## AMC1, Metacaspase-1, Arabidopsis thaliana

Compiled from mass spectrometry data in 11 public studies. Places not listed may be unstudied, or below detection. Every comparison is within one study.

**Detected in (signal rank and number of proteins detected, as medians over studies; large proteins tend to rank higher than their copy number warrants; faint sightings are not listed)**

* shoot	#2700 of 6100 (2 studies, 2200 to 3300)
* root	#3200 of 7100 (4 studies, 1700 to 3600)
* seedling	#3000 of 5800 (4 studies, 2600 to 4500)
* seed	#3600 of 7800 (1 study)
* whole plant	#4600 of 8500 (2 studies, 4100 to 5200)

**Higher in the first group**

* pNHP1 line vs wild type [leaves of 28-day-old Arabidopsis thaliana plants]: 3x (n=3)
* pNHP2 line vs wild type [leaves of 28-day-old Arabidopsis thaliana plants]: 1.8x (n=3)